**Compounds identified in an ethanol extract of opium poppy (Papaver somniferum) seeds**

Whole poppy seeds were extracted with ethanol and analysed by reversed-phase liquid chromatography with tandem mass spectrometry in positive ion mode, as part of a food survey of grains and nuts. Poppy seeds contain little alkaloid themselves, but their surface can carry traces of latex, which is rich in benzylisoquinoline alkaloids such as morphine and codeine.

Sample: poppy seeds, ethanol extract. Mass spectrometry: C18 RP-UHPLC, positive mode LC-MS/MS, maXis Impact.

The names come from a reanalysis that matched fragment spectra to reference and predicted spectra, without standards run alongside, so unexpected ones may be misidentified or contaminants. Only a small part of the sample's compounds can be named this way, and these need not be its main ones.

Codeine
Glycerophosphocholine
Laudanosine
Phenylalanine
Reticuline
Tryptophan

Several benzylisoquinoline alkaloids were identified: reticuline, the central branch-point intermediate of the pathway, its methylated derivative laudanosine, and the morphinan codeine. These most likely reflect latex residue on the seed surface rather than seed metabolism.